Homo sapiens Vasodilator-stimulated phosphoprotein (VASP) (entries 1 to 290 of 1160)

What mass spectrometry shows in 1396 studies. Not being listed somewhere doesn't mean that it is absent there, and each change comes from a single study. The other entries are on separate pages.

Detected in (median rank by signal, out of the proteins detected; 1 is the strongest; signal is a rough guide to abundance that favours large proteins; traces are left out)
platelets: rank 66 of 3100 (7 studies, 59 to 150)
blood platelets: rank 78 of 2600 (4 studies, 60 to 160)
JJN-3 cells: rank 200 of 8400 (1 study)
MEG-01 cells: rank 240 of 7300 (2 studies, 160 to 310)
neutrophils: rank 160 of 2900 (5 studies, 40 to 390)
TEX cells: rank 250 of 6800 (1 study)
HEL cells: rank 230 of 5500 (1 study)
peripheral blood mononuclear cells: rank 240 of 5900 (5 studies, 130 to 850)
leukocytes: rank 93 of 880 (1 study)
UT-7 cells: rank 250 of 5900 (1 study)
spleen: rank 180 of 3200 (1 study)
HEL92.1.7 cells: rank 260 of 5800 (1 study)
metastatic pancreatic ductal adenocarcinoma tumor: rank 290 of 7000 (1 study)
THP-1 cells (Homo sapiens with Mycobacterium marinum): rank 190 of 3100 (1 study)
microglia: rank 300 of 7200 (1 study)
monocytes: rank 190 of 2900 (4 studies, 120 to 270)
blood neutrophils: rank 220 of 3500 (10 studies, middle half 180 to 350)
SET-2 cells: rank 300 of 5900 (1 study)
white blood cells: rank 180 of 2100 (2 studies)
monocyte-derived dendritic cells: rank 180 of 2100 (1 study)
MD55A3 cells: rank 350 of 7700 (1 study)
low-density neutrophils: rank 230 of 3200 (1 study)
monocytes (Homo sapiens with Zika virus): rank 220 of 2800 (1 study)
THP-1 macrophages: rank 260 of 4000 (10 studies, middle half 210 to 360)
intermediate monocytes: rank 270 of 4100 (1 study)
monocyte-derived mature dendritic cells (Homo sapiens with Human alphaherpesvirus 2): rank 260 of 3900 (1 study)
monocyte-derived mature dendritic cells (Homo sapiens with Human alphaherpesvirus 1): rank 270 of 3900 (1 study)
LOUCY cells: rank 260 of 3600 (1 study)
mature monocyte-derived dendritic cells (Homo sapiens with human herpesvirus 2): rank 270 of 3800 (1 study)
colon submucosa/wall: rank 240 of 3000 (1 study)
bronchoalveolar lavage fluid (Homo sapiens with Severe acute respiratory syndrome coronavirus 2): rank 120 of 720 (1 study)
skeletal muscle interstitial fluid: rank 91 of 380 (1 study)
mature monocyte-derived dendritic cells (Homo sapiens with human herpesvirus 1): rank 290 of 3800 (1 study)
luminal progenitor cells: rank 360 of 5800 (1 study)
MRC-5 cells (Homo sapiens with Simian adenovirus Y25 with Severe acute respiratory syndrome coronavirus 2): rank 370 of 5900 (1 study)
MUTZ-3 cells: rank 310 of 4200 (1 study)
monocyte-derived mature dendritic cells: rank 300 of 3900 (1 study)
mature monocyte-derived dendritic cells: rank 300 of 3800 (1 study)
OCI-AML2 cells: rank 370 of 5200 (2 studies, 250 to 480)
OCI cells: rank 280 of 2900 (1 study)
VL-17A cells: rank 420 of 6100 (1 study)
bronchial epithelial cells (Homo sapiens with Severe acute respiratory syndrome coronavirus 2): rank 400 of 5400 (1 study)
CD34+ hematopoietic stem/progenitor cells: rank 470 of 7000 (1 study)
RC-K8 cells: rank 500 of 7800 (1 study)
bronchial epithelial cells (Homo sapiens with Severe acute respiratory syndrome-related coronavirus): rank 420 of 5400 (1 study)
monocyte-derived macrophages: rank 360 of 3900 (10 studies, middle half 290 to 680)
THP-1 macrophages (Homo sapiens with Vaccinia virus): rank 500 of 7200 (1 study)
TIG-3 cells: rank 490 of 6700 (1 study)
H1688 cells: rank 280 of 2200 (1 study)
macrophages: rank 370 of 3900 (1 study)
pancreatic cancer cell lines: rank 360 of 3500 (1 study)
bone marrow: rank 370 of 3800 (2 studies, 230 to 520)
HUVEC-CS cells: rank 480 of 5900 (1 study)
MV4-11 cells: rank 510 of 6300 (6 studies, 130 to 860)
gingival crevicular fluid (Homo sapiens with microbial community): rank 320 of 2500 (1 study)
mesangial cells: rank 540 of 6800 (1 study)
OE19 cells: rank 370 of 3200 (1 study)
naive B cells: rank 380 of 3300 (2 studies, 330 to 430)
CD8+ CAR-T cells: rank 540 of 6400 (1 study)
CD3+ T cells: rank 380 of 3100 (1 study)
bronchial epithelial cells: rank 420 of 3700 (3 studies, 270 to 1300)
vertebra: rank 520 of 5700 (1 study)
regulatory T cells: rank 380 of 3100 (1 study)
bronchoalveolar lavage fluid: rank 300 of 1800 (5 studies, 260 to 500)
hTERT RPE-1 cells: rank 580 of 7100 (3 studies, 520 to 670)
HFF-1 cells (Homo sapiens with Monkeypox virus): rank 380 of 3000 (1 study)
BJ-5ta cells: rank 560 of 6400 (1 study)
iPSC-derived microglia: rank 480 of 4800 (4 studies, 250 to 570)
colorectal adenoma: rank 510 of 5200 (2 studies, 440 to 580)
trophectoderm-like cells: rank 660 of 8600 (1 study)
HT-29 cells: rank 600 of 7100 (6 studies, 260 to 1500)
thrombus: rank 300 of 1800 (2 studies, 220 to 380)
conventional CD4+ T cells: rank 390 of 3000 (1 study)
blood outgrowth endothelial cells: rank 670 of 8300 (1 study)
activated CD4+ T cells: rank 430 of 3400 (1 study)
Calu-3 cells (Homo sapiens with Severe acute respiratory syndrome coronavirus 2): rank 630 of 7400 (4 studies, 470 to 820)
kidney tubular epithelial cells: rank 710 of 9200 (1 study)
IMR-90 cells: rank 640 of 7500 (1 study)
iPSC-derived macrophages: rank 500 of 4500 (4 studies, 420 to 700)
HFFF-TERT fibroblasts (Homo sapiens with Vaccinia virus): rank 620 of 6900 (2 studies, 470 to 780)
pancreatic tumor: rank 530 of 5100 (4 studies, 420 to 740)
gingival crevicular fluid: rank 220 of 880 (1 study)
HFFF-TERT fibroblasts: rank 620 of 6900 (2 studies, 480 to 770)
iPSC-derived endothelial cells: rank 620 of 6700 (1 study)
NCM460 cells: rank 280 of 1300 (1 study)
AsPC-1 cells: rank 480 of 4000 (3 studies, 270 to 540)
lung adenocarcinoma cells: rank 570 of 5600 (3 studies, 490 to 1500)
mammary epithelial and breast cancer cell lines: rank 500 of 4300 (1 study)
BLM cells: rank 680 of 7700 (1 study)
bone marrow-derived mesenchymal stromal cells: rank 200 of 650 (1 study)
memory T cells: rank 570 of 5500 (1 study)
low-grade serous ovarian carcinoma cell lines: rank 580 of 5500 (1 study)
HFFF2 cells: rank 640 of 6700 (1 study)
H1299 cells: rank 670 of 7300 (3 studies, 550 to 2200)
CD4+CCR6+ T cells: rank 550 of 5000 (1 study)
epithelium overlying fibroblastic foci: rank 400 of 2500 (1 study)
MCF7 and T47D cells: rank 680 of 7400 (1 study)
SW480 and SW620 cells: rank 480 of 3700 (1 study)
cardiac endothelial cells: rank 730 of 8400 (1 study)
foreskin fibroblasts: rank 430 of 3000 (3 studies, 310 to 820)
lung endothelial cells: rank 750 of 8500 (1 study)
KBM-7 cells: rank 710 of 7500 (1 study)
LPS141 cells: rank 660 of 6600 (1 study)
leukemic stem/progenitor cells: rank 720 of 7800 (1 study)
endothelial colony forming cells: rank 750 of 8300 (1 study)
keratinocytes: rank 530 of 4100 (6 studies, 210 to 640)
JHOC-5 cells: rank 690 of 6900 (2 studies, 690 to 700)
induced regulatory T cells: rank 490 of 3500 (1 study)
dermal lymphatic endothelial cells: rank 570 of 4600 (1 study)
HCA2 fibroblasts: rank 370 of 2000 (1 study)
skin-derived mast cells: rank 540 of 4100 (1 study)
liver endothelial cells: rank 780 of 8400 (1 study)
myoblasts (Homo sapiens with Zika virus): rank 490 of 3300 (1 study)
NCH82 cells: rank 430 of 2600 (1 study)
brain endothelial cells: rank 790 of 8500 (1 study)
Hs 578T cells: rank 640 of 5600 (2 studies, 400 to 890)
HK-2 cells (Homo sapiens with Severe acute respiratory syndrome coronavirus 2): rank 570 of 4300 (1 study)
osteoblasts: rank 720 of 7100 (1 study)
limbal epithelial stem cells: rank 550 of 4100 (1 study)
H9 embryonic stem cells: rank 580 of 4600 (1 study)
uterine fluid: rank 430 of 2400 (1 study)
Huh7 cells (Homo sapiens with SARS coronavirus): rank 700 of 6500 (1 study)
T2 cells: rank 600 of 4700 (1 study)
U1 cells (Homo sapiens with Human immunodeficiency virus 1): rank 700 of 6400 (1 study)
liver sinusoidal endothelial cells: rank 720 of 6800 (1 study)
aortic endothelial cells: rank 690 of 6100 (2 studies, 620 to 750)
bone marrow mesenchymal stem cells: rank 560 of 4000 (3 studies, 260 to 850)
BxPC-3 cells: rank 520 of 3300 (3 studies, 510 to 780)
stem cell-derived cerebral organoids: rank 670 of 5600 (1 study)
fibroblasts (Homo sapiens with Murine respirovirus): rank 770 of 7300 (1 study)
nasal secretions: rank 340 of 1400 (1 study)
urothelial tumor cells: rank 550 of 3700 (1 study)
LM3 cells: rank 660 of 5300 (1 study)
kidney endothelial cells: rank 840 of 8500 (1 study)
tonsil: rank 550 of 3600 (2 studies, 420 to 670)
BT-20 cells: rank 720 of 6000 (2 studies, 550 to 890)
KG-1a cells: rank 720 of 6000 (1 study)
endothelial cells: rank 620 of 4300 (1 study)
Hs68 cells: rank 320 of 1200 (1 study)
metastatic tumor: rank 430 of 2100 (1 study)
LS180 cells: rank 990 of 11000 (1 study)
HMy2.C1R cells: rank 840 of 7700 (1 study)
lymphoblastoid cells: rank 580 of 3600 (2 studies, 540 to 610)
HUVEC: rank 740 of 6000 (7 studies, 510 to 1200)
WI-38 cells: rank 480 of 2500 (1 study)
SK-MEL-147 cells: rank 860 of 8000 (1 study)
coronary artery endothelial cells: rank 610 of 3900 (4 studies, 270 to 860)
pancreatic ductal adenocarcinoma xenograft (Homo sapiens with Mus musculus): rank 520 of 2800 (1 study)
A-498 cells: rank 710 of 5300 (2 studies, 530 to 900)
RCC4 cells: rank 780 of 6300 (1 study)
urothelial tumoroids: rank 610 of 3800 (1 study)
giant cell tumor of bone cells: rank 830 of 7000 (1 study)
CD8+ T cells: rank 480 of 2400 (4 studies, 280 to 1000)
cancer-associated fibroblasts: rank 810 of 6700 (2 studies, 780 to 830)
pancreatic duct-like organoids: rank 710 of 5200 (2 studies, 670 to 750)
dermal microvascular endothelial cells: rank 810 of 6700 (2 studies, 500 to 1100)
thoracic aorta: rank 810 of 6800 (1 study)
MKN45 cells: rank 490 of 2400 (1 study)
lentoid bodies: rank 920 of 8700 (1 study)
ACH-3P cells: rank 500 of 2600 (1 study)
OCI-AML5 cells: rank 760 of 5900 (1 study)
U937 cells: rank 730 of 5400 (6 studies, 240 to 890)
anterior lens capsule: rank 740 of 5500 (1 study)
HFF-1 cells: rank 680 of 4700 (4 studies, 380 to 1600)
MDA-MB-415 cells: rank 640 of 4000 (1 study)
hepatic stellate cells: rank 810 of 6400 (1 study)
SW1990 cells: rank 850 of 7000 (1 study)
astrocytes (Homo sapiens with Severe acute respiratory syndrome coronavirus 2): rank 760 of 5600 (1 study)
K562 cells: rank 780 of 5900 (24 studies, middle half 610 to 1200)
thymus: rank 560 of 3100 (1 study)
SD-1 cells: rank 770 of 5700 (1 study)
tumor-associated macrophages: rank 690 of 4700 (2 studies, 590 to 800)
melanoma tumor: rank 530 of 2700 (1 study)
SNU-C5 cells (Homo sapiens with Escherichia coli): rank 970 of 9100 (1 study)
induced hepatocytes: rank 780 of 5900 (1 study)
BJ fibroblasts: rank 510 of 2500 (1 study)
coronary artery smooth muscle cells: rank 620 of 3600 (2 studies, 480 to 760)
naive T cells: rank 760 of 5400 (1 study)
Huh7 cells (Homo sapiens with MERS coronavirus): rank 860 of 6900 (1 study)
umbilical cord blood: rank 480 of 2200 (1 study)
MCF7-TR cells: rank 370 of 1300 (1 study)
peripheral blood leukocytes: rank 660 of 4100 (1 study)
NCI-H2030 cells: rank 780 of 5600 (2 studies, 690 to 860)
CD8+ T cell clones: rank 550 of 2800 (1 study)
mobilized peripheral blood CD34+ cells: rank 950 of 8300 (1 study)
THP-1 cells: rank 700 of 4400 (20 studies, middle half 350 to 970)
fibroblasts (Homo sapiens with human cytomegalovirus): rank 850 of 6600 (1 study)
CD4+ T cells: rank 760 of 5200 (4 studies, 530 to 3300)
myoblasts: rank 540 of 2700 (2 studies, 500 to 590)
oral squamous cell carcinoma: rank 710 of 4600 (1 study)
SNU-C5 cells: rank 940 of 8000 (1 study)
ME-1 cells: rank 810 of 5800 (1 study)
RKO cells: rank 770 of 5200 (9 studies, middle half 740 to 1300)
tumor interstitial fluid: rank 500 of 2200 (1 study)
ovarian clear cell carcinoma cells: rank 830 of 6100 (1 study)
PLB-985 cells: rank 820 of 5900 (1 study)
melanoma: rank 920 of 7300 (3 studies, 790 to 1800)
kidney stone: rank 220 of 400 (1 study)
Calu-3 cells: rank 930 of 7400 (2 studies, 840 to 1000)
acute myeloid leukemia cells: rank 700 of 4300 (1 study)
seminal vesicle: rank 460 of 1800 (1 study)
MIA PaCa-2 cells: rank 770 of 5100 (11 studies, middle half 710 to 960)
Capan-2 cells: rank 530 of 2400 (3 studies, 380 to 950)
intestinal organoids: rank 370 of 1200 (2 studies, 200 to 540)
HFE145 cells: rank 530 of 2400 (1 study)
sonicate fluid: rank 470 of 1900 (2 studies, 460 to 480)
NCI-H838 cells: rank 610 of 3100 (1 study)
EOL-1 cells: rank 840 of 5900 (1 study)
NALM-6 cells: rank 990 of 8100 (1 study)
Huh7 cells: rank 900 of 6500 (14 studies, middle half 780 to 1800)
internal thoracic artery endothelial cells: rank 610 of 3000 (1 study)
KG-1 cells: rank 860 of 6000 (1 study)
Kasumi-1 cells: rank 750 of 4500 (3 studies, 530 to 1100)
pancreatic stroma: rank 500 of 2000 (1 study)
lung tumor: rank 770 of 4700 (5 studies, 650 to 2000)
OCI-AML3 cells: rank 740 of 4300 (3 studies, 440 to 810)
occipital artery: rank 720 of 4200 (1 study)
LP-1 cells: rank 1000 of 8100 (1 study)
dental pulp stem cells: rank 740 of 4400 (1 study)
THP-1 cells (Homo sapiens with Semliki Forest virus): rank 790 of 4900 (1 study)
skin fibroblasts: rank 720 of 4100 (9 studies, middle half 650 to 920)
head and neck squamous cell carcinoma tumor: rank 1100 of 9200 (1 study)
colon: rank 740 of 4300 (9 studies, middle half 380 to 820)
bladder cancer cell lines: rank 790 of 4900 (1 study)
HT-1080 cells: rank 810 of 5000 (5 studies, 330 to 2100)
intestinal organoid monolayers (Homo sapiens with microbial community): rank 910 of 6300 (1 study)
A549 cells (Homo sapiens with Simian adenovirus Y25 with Severe acute respiratory syndrome coronavirus 2): rank 920 of 6400 (1 study)
SW48 cells: rank 670 of 3400 (1 study)
WM239A cells: rank 980 of 7200 (1 study)
HCCLM3 cells: rank 880 of 5800 (1 study)
mural thrombus: rank 480 of 1700 (1 study)
femoral artery: rank 700 of 3600 (1 study)
HLE-B3 cells: rank 790 of 4600 (1 study)
HMEC-1 cells: rank 670 of 3300 (1 study)
podocytes: rank 600 of 2700 (2 studies, 580 to 620)
placenta barrier model: rank 970 of 7000 (1 study)
2102Ep cells: rank 660 of 3200 (1 study)
HaCaT cells: rank 660 of 3200 (8 studies, middle half 490 to 990)
mesenchymal stem cells: rank 810 of 4800 (4 studies, 250 to 1700)
bone marrow leukemic blasts: rank 550 of 2200 (1 study)
RPTEC/TERT1 cells: rank 680 of 3300 (2 studies, 630 to 730)
induced pluripotent stem cells: rank 980 of 7000 (20 studies, middle half 710 to 1600)
hTERT-BJ-5ta fibroblasts: rank 570 of 2300 (1 study)
hESC-derived organoids: rank 1000 of 7200 (1 study)
SiHa cells (Homo sapiens with Human papillomavirus type 16): rank 740 of 3900 (1 study)
liver metastasis: rank 990 of 7000 (1 study)
cardiac fibroblasts: rank 670 of 3200 (2 studies, 620 to 720)
KGN cells: rank 760 of 4100 (3 studies, 400 to 880)
PL-21 cells: rank 900 of 5700 (1 study)
SW480 cells: rank 960 of 6500 (9 studies, middle half 920 to 1700)
HCT-15 cells: rank 910 of 5900 (2 studies, 880 to 940)
SKM-1 cells: rank 920 of 6000 (1 study)
OECM-1 cells: rank 980 of 6700 (1 study)
T cells: rank 750 of 3900 (6 studies, 430 to 1100)
surgical drain fluid: rank 500 of 1700 (1 study)
A549 cells: rank 960 of 6200 (31 studies, middle half 810 to 1400)
pleura: rank 920 of 5500 (1 study)
WM-266-4 cells: rank 610 of 2500 (1 study)
EGI-1 cells: rank 940 of 5800 (1 study)
urothelial cells: rank 1100 of 7500 (1 study)
A431/CCKBR cells: rank 740 of 3500 (1 study)
rectal cancer: rank 790 of 4000 (1 study)
colorectal tumor: rank 790 of 4000 (5 studies, 610 to 2100)
DAOY cells: rank 960 of 5900 (2 studies)
KM12 cells: rank 920 of 5500 (2 studies, 800 to 1000)
B cells: rank 670 of 2900 (3 studies, 530 to 1300)
bone marrow mesenchymal stromal cells: rank 870 of 4800 (2 studies, 770 to 970)
UM-UC-3 cells: rank 800 of 4100 (2 studies, 440 to 1200)
blood: rank 580 of 2200 (2 studies, 580 to 590)
pancreatic tumor epithelium: rank 710 of 3200 (1 study)
RPE1 cells: rank 680 of 3000 (6 studies, 260 to 850)
cancer cell lines: rank 1000 of 6900 (2 studies, 840 to 1300)
brain microvascular endothelial cells: rank 880 of 4900 (5 studies, 730 to 2700)
NCI-H1568 cells: rank 1100 of 7200 (1 study)
prostate cancer organoids: rank 1100 of 7100 (1 study)
lung: rank 700 of 3100 (11 studies, middle half 670 to 920)
tumor: rank 1000 of 6200 (1 study)
A431 cells: rank 990 of 6200 (4 studies, 650 to 1200)
KURAMOCHI cells: rank 900 of 5100 (1 study)
synovial membrane: rank 1100 of 7000 (1 study)
carotid atherosclerotic plaque: rank 700 of 3000 (2 studies, 380 to 1000)
786-O cells: rank 470 of 1400 (2 studies, 270 to 680)
epidermal keratinocytes: rank 700 of 2900 (3 studies, 500 to 1300)
valve interstitial cells: rank 1100 of 7600 (1 study)
bone marrow stromal cells: rank 690 of 2800 (2 studies, 480 to 890)
OPM-2 cells: rank 1200 of 8100 (1 study)
NUGC-4 cells: rank 620 of 2300 (1 study)
proximal colon: rank 510 of 1600 (1 study)
OV81.2 cells: rank 1100 of 7200 (1 study)
astrocytes (Homo sapiens with Human immunodeficiency virus 1 with Severe acute respiratory syndrome coronavirus 2): rank 970 of 5600 (1 study)